MCAM BioID proximity labelling compared with a plasma-membrane Lyn11 control in human melanoma cells

BioID fuses a promiscuous biotin ligase (BirA*) to a bait protein so that proteins near the bait in living cells are biotinylated, then captured on streptavidin and identified. Here the bait is MCAM (CD146), a transmembrane adhesion molecule that gathers at the rear of migrating melanoma cells in the WRAMP structure, which is linked to tail-end actomyosin contraction and membrane retraction. The comparison is a BirA* fused to the short acylation motif of the Lyn kinase (Lyn11), which anchors the ligase to the inner face of the plasma membrane. Proteins that are simply near any patch of plasma membrane should therefore be labelled by both.

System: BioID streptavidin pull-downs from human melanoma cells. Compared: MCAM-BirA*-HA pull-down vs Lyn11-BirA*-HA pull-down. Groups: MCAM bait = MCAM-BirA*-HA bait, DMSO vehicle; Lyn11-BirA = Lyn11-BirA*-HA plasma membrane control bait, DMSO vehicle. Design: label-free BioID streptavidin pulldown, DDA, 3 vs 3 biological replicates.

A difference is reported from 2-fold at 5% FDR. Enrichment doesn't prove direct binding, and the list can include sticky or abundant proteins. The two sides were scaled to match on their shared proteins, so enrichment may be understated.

Of 1790 proteins compared, 68 were enriched.

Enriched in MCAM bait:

| gene | factor | replicates agreeing |
| --- | --- | --- |
| RACGAP1 | 41x | 2/2 |
| KIF23 | 29x | 2/2 |
| KCNN4 | 17x | 3/3 |
| PTPN1 | 11x | 3/3 |
| TRIP11 | 10x | 3/3 |
| CYB5A | 8.9x | 3/3 |
| VAPB | 8.8x | 3/3 |
| STX5 | 7.6x | 3/3 |
| ATP6V1B2 | 6.8x | 3/3 |
| GNG12 | 6.8x | 3/3 |
| CLCC1 | 6.5x | 3/3 |
| CISD2 | 6.2x | 3/3 |
| CDKAL1 | 5.9x | 3/3 |
| PDXDC1 | 5.9x | 3/3 |
| VRK2 | 5.3x | 3/3 |
| VMA12 | 5.3x | 3/3 |
| ACBD3 | 5.2x | 3/3 |
| HM13 | 4.7x | 3/3 |
| STT3B | 4.5x | 3/3 |
| PGRMC2 | 4.4x | 3/3 |
| CKAP4 | 4.3x | 3/3 |
| CPNE8 | 4.2x | 3/3 |
| EHBP1L1 | 4.1x | 3/3 |
| HELZ | 4x | 3/3 |
| RPS6KA1 | 4x | 3/3 |
| CCDC47 | 4x | 3/3 |
| SEC24B | 3.9x | 3/3 |
| ALDH3A2 | 3.9x | 3/3 |
| LRRC59 | 3.9x | 3/3 |
| PREB | 3.8x | 3/3 |
| SOAT1 | 3.6x | 3/3 |
| RABL3 | 3.5x | 3/3 |
| SCRIB | 3.4x | 3/3 |
| EXOC4 | 3.3x | 3/3 |
| TACC1 | 3.3x | 3/3 |
| ESYT1 | 3.3x | 3/3 |
| EMD | 3.3x | 3/3 |
| LMAN1 | 3.2x | 3/3 |
| NIBAN1 | 3.2x | 3/3 |
| IQGAP1 | 3.1x | 3/3 |
| NF2 | 3.1x | 3/3 |
| VAPA | 3.1x | 3/3 |
| UTRN | 3x | 3/3 |
| CASKIN2 | 3x | 3/3 |
| GAB2 | 3x | 3/3 |
| MCAM | 2.9x | 3/3 |
| ANK3 | 2.8x | 3/3 |
| TOR1AIP1 | 2.8x | 3/3 |
| MTDH | 2.7x | 3/3 |
| UQCRC1 | 2.6x | 3/3 |
| PTPN13 | 2.6x | 3/3 |
| SEPTIN2 | 2.6x | 3/3 |
| JPH1 | 2.6x | 3/3 |
| EZR | 2.5x | 3/3 |
| WASF2 | 2.4x | 3/3 |
| PLEKHO2 | 2.3x | 3/3 |
| DNAJB1 | 2.3x | 3/3 |
| RASA3 | 2.2x | 3/3 |
| RAI14 | 2.2x | 3/3 |
| KIDINS220 | 2.1x | 3/3 |
| PALM2AKAP2 | 2.1x | 3/3 |
| TMX1 | 2.1x | 3/3 |
| RDX | 2.1x | 3/3 |
| XPR1 | 2.1x | 3/3 |
| NIBAN2 | 2.1x | 3/3 |
| NGFR | 2.1x | 3/3 |
| NHSL1 | 2.1x | 3/3 |
| RASSF8 | 2x | 3/3 |

Many of the most enriched proteins belong to the endoplasmic reticulum and Golgi, including VAPB, STX5, TRIP11, HM13, STT3B, CKAP4 and CCDC47, as expected for a transmembrane bait that is made and trafficked through the secretory pathway. The centralspindlin components RACGAP1 and KIF23 are also strongly enriched. Proximity labelling reports neighbours within a few nanometres rather than direct binding partners, and proteins labelled equally by the membrane control would not appear as enriched.